## Pseudomonas aeruginosa PA14_00980 FHA domain-containing protein

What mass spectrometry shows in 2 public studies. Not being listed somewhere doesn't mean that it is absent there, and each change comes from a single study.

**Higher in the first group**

• 6 h vs 1 h of growth [Pseudomonas aeruginosa PA14 liquid cultures]: 2.4× (n=4)
• 10 h vs 1 h of growth [Pseudomonas aeruginosa PA14 liquid cultures]: 1.9× (n=4)

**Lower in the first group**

• nutrient-replete growth vs 48 h nitrogen starvation [Pseudomonas aeruginosa UCBPP-PA14 cells in MOPS minimal medium]: 1.5× (n=4)